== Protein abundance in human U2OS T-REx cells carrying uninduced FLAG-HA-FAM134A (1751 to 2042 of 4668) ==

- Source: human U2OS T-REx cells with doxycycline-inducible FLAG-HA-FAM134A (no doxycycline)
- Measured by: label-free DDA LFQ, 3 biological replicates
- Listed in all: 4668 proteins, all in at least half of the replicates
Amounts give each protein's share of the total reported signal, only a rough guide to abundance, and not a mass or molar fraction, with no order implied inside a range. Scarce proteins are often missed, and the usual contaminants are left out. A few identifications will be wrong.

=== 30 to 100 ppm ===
Gene	Accession
ABCF2	Q9UG63
ABCF3	Q9NUQ8
ACAA1	P09110
ACBD3	Q9H3P7
ACY1	Q03154
ADI1	Q9BV57
ADISSP	Q9GZN8
AK3	Q9UIJ7
AK6	Q9Y3D8
ANKRD17	O75179
AP3M1	Q9Y2T2
APAF1	O14727
ARL8B	Q9NVJ2
ASPSCR1	Q9BZE9
ATAD3A	Q9NVI7
ATG7	O95352
ATP2B1	P20020
ATP5PF	P18859
ATP6AP2	O75787
ATP6V1G1	O75348
ATP6V1H	Q9UI12
AUP1	Q9Y679
BAIAP2L1	Q9UHR4
BAX	Q07812
BICD2	Q8TD16
BID	P55957
BRCC3	P46736
BRK1	Q8WUW1
BSG	P35613
C12orf57	Q99622
C9orf78	Q9NZ63
CA2	P00918
CAPG	P40121
CBS	P35520
CCNH	P51946
CDK5RAP2	Q96SN8
CHD1L	Q86WJ1
CLASP2	O75122
CLINT1	Q14677
COPS7A	Q9UBW8
CRK	P46108
CRTAP	O75718
CRYZL1	O95825
CUL5	Q93034
CZIB	Q9NWV4
DCAF1	Q9Y4B6
DCUN1D1	Q96GG9
DDX17	Q92841
DHRS7	Q9Y394
DHX38	Q92620
DNAJB2	P25686
DNAJB4	Q9UDY4
DNAJC10	Q8IXB1
DNAJC2	Q99543
DNMBP	Q6XZF7
DOCK7	Q96N67
DPH5	Q9H2P9
DPYSL5	Q9BPU6
DRAP1	Q14919
DRG2	P55039
DTX3L	Q8TDB6
DUS2	Q9NX74
DYNLT1	P63172
ECD	O95905
ECHDC1	Q9NTX5
ECI2	O75521
EDC3	Q96F86
EIF2AK2	P19525
ELP1	O95163
ELP3	Q9H9T3
EPHX1	P07099
EPS8L2	Q9H6S3
ERLIN2	O94905
EXOC5	O00471
FAF1	Q9UNN5
FAM162A	Q96A26
FBXL18	Q96ME1
FBXO22	Q8NEZ5
FHOD1	Q9Y613
FILIP1L	Q4L180
FMNL1	O95466
FTH1	P02794
FTSJ3	Q8IY81
GABARAPL2	P60520
GAPVD1	Q14C86
GEMIN4	P57678
GIGYF2	Q6Y7W6
GINS2	Q9Y248
GINS3	Q9BRX5
GIPC1	O14908
GMPPA	Q96IJ6
GMPR2	Q9P2T1
GNB1	P62873
GPN1	Q9HCN4
GPX1	P07203
GSK3B	P49841
GTF2B	Q00403
GTF3C4	Q9UKN8
GXYLT1	Q4G148
HDGFL2	Q7Z4V5
HDHD5	Q9BXW7
HGH1	Q9BTY7
HMMR	O75330
HSD17B11	Q8NBQ5
HSP90AB4P	Q58FF6
HTATIP2	Q9BUP3
HTATSF1	O43719
IFT25	Q9Y547
IKBIP	Q70UQ0
IMPDH1	P20839
IPO8	O15397
IRF2BPL	Q9H1B7
ISG15	P05161
ISOC1	Q96CN7
ITGA2	P17301
ITGA5	P08648
ITGA6	P23229
JMJD6	Q6NYC1
KIF15	Q9NS87
KIF23	Q02241
KIFC1	Q9BW19
LACTB2	Q53H82
LIMA1	Q9UHB6
LIN7C	Q9NUP9
LLGL1	Q15334
LRRC47	Q8N1G4
LSM1	O15116
LSM3	P62310
LZIC	Q8WZA0
MAP1LC3B/MAP1LC3B2	Q9GZQ8
MAP1S	Q66K74
MAP3K20	Q9NYL2
MAP7D1	Q3KQU3
MAPK3	P27361
MAPK8	P45983
MAPKAPK3	Q16644
MARK2	Q7KZI7
MBNL1	Q9NR56
MCAM	P43121
METAP1	P53582
METAP2	P50579
MFN2	O95140
MLF2	Q15773
MRPL13	Q9BYD1
MRPL17	Q9NRX2
MRPL22	Q9NWU5
MRPL24	Q96A35
MRPL28	Q13084
MRPL45	Q9BRJ2
MRPL46	Q9H2W6
MRPL53	Q96EL3
MRPS15	P82914
MRPS18B	Q9Y676
MRPS26	Q9BYN8
MRPS28	Q9Y2Q9
MRPS30	Q9NP92
MRPS6	P82932
MTR	Q99707
MVK	Q03426
NCLN	Q969V3
NDUFA5	Q16718
NDUFA6	P56556
NDUFA9	Q16795
NDUFS3	O75489
NELFB	Q8WX92
NELFCD	Q8IXH7
NENF	Q9UMX5
NES	P48681
NFKB1	P19838
NFU1	Q9UMS0
NLE1	Q9NVX2
NOSIP	Q9Y314
NPM3	O75607
NRAS	P01111
NTMT1	Q9BV86
NUCB1	Q02818
NUDCD3	Q8IVD9
NUDT2	P50583
NUP50	Q9UKX7
NUP54	Q7Z3B4
NUP62	P37198
NUP88	Q99567
NUP98	P52948
OSBPL9	Q96SU4
OSGEP	Q9NPF4
P4HA1	P13674
PALM2AKAP2	Q9Y2D5
PCID2	Q5JVF3
PDHX	O00330
PDS5B	Q9NTI5
PEX19	P40855
PFDN4	Q9NQP4
PGP	A6NDG6
PGRMC2	O15173
PHAX	Q9H814
PICALM	Q13492
PIP4K2A	P48426
PITHD1	Q9GZP4
PMVK	Q15126
POGLUT3	Q7Z4H8
POLDIP2	Q9Y2S7
POLR2C	P19387
PPM1A	P35813
PPP1R8	Q12972
PPP6R3	Q5H9R7
PRCP	P42785
PRKACA	P17612
PRPF40A	O75400
PSMG2	Q969U7
PSPC1	Q8WXF1
PSPH	P78330
PTPRF	P10586
PUM1	Q14671
QKI	Q96PU8
QTRT1	Q9BXR0
RAB11FIP1	Q6WKZ4
RAB13	P51153
RAB3GAP2	Q9H2M9
RAB8A	P61006
RABEP1	Q15276
RALA	P11233
RBM22	Q9NW64
RBM26	Q5T8P6
RHOT2	Q8IXI1
RNF40	O75150
ROCK1	Q13464
RPL37	P61927
RPRD1B	Q9NQG5
RTF1	Q92541
SAAL1	Q96ER3
SACM1L	Q9NTJ5
SARNP	P82979
SART1	O43290
SCARB2	Q14108
SEC63	Q9UGP8
SF3B5	Q9BWJ5
SH3GLB1	Q9Y371
SH3GLB2	Q9NR46
SHC1	P29353
SIN3A	Q96ST3
SLC12A2	P55011
SLC25A10	Q9UBX3
SLC25A22	Q9H936
SLC39A14	Q15043
SMAD5/SMAD1	Q99717
SMARCAD1	Q9H4L7
SMARCE1	Q969G3
SMG8	Q8ND04
SMU1	Q2TAY7
SNAP23	O00161
SNU13	P55769
SPARC	P09486
SPC25	Q9HBM1
SPRYD4	Q8WW59
SRSF5	Q13243
SSRP1	Q08945
STAM	Q92783
STAU1	O95793
STT3A	P46977
SUCLA2	Q9P2R7
SYAP1	Q96A49
SYMPK	Q92797
TBL1XR1	Q9BZK7
TCAF1	Q9Y4C2
THRAP3	Q9Y2W1
TIAL1	Q01085
TICAM2/TMED7	Q86XR7
TIMM13	Q9Y5L4
TNPO3	Q9Y5L0
TNS1	Q9HBL0
TOM1	O60784
TOP1	P11387
TPD52	P55327
TRAPPC3	O43617
TSG101	Q99816
TTC9C	Q8N5M4
TUBB2A	Q13885
UBQLN2	Q9UHD9
UFL1	O94874
UQCRFS1/UQCRFS1P1	P47985
USP19	O94966
USP39	Q53GS9
USP9X	Q93008
VAT1L	Q9HCJ6
VPS13C	Q709C8
VPS28	Q9UK41
VPS45	Q9NRW7
WDR70	Q9NW82
WNK1	Q9H4A3
YRDC	Q86U90
ZC3HAV1	Q7Z2W4
ZFP36L1	Q07352